## Homo sapiens CFAP251 (Cilia- and flagella-associated protein 251)

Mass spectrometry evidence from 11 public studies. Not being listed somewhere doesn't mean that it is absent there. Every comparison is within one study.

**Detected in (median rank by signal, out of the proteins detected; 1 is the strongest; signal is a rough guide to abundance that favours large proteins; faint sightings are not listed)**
- skull bone marrow  #440 of 4300 (1 study)
- pelvis bone marrow  #560 of 5500 (1 study)
- sputum  #440 of 2600 (1 study)
- skull  #690 of 5100 (1 study)
- vertebra  #1100 of 5700 (1 study)
- vertebra bone marrow  #1200 of 5400 (1 study)
- pelvis  #1400 of 5400 (1 study)
- prostate  #1100 of 2500 (1 study)
- sperm  #1600 of 4500 (6 studies, 1000 to 2400)
- nasal epithelium ALI culture  #2100 of 4300 (1 study)
- nasal epithelium ALI culture (Homo sapiens with Severe acute respiratory syndrome coronavirus 2)  #2200 of 4300 (1 study)
- temporal lobe  #2500 of 3800 (1 study)

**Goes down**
- laser-microdissected epithelial cells from human fallopian tube lesions and high-grade serous carcinoma | p53 signature vs FOXJ1-negative epithelium | quantified only in FOXJ1 negative (n=5)

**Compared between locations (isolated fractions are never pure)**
- laser-microdissected epithelial cells from human fallopian tube lesions and high-grade serous carcinoma | FOXJ1-positive vs FOXJ1-negative epithelium | 1.9× higher (n=25)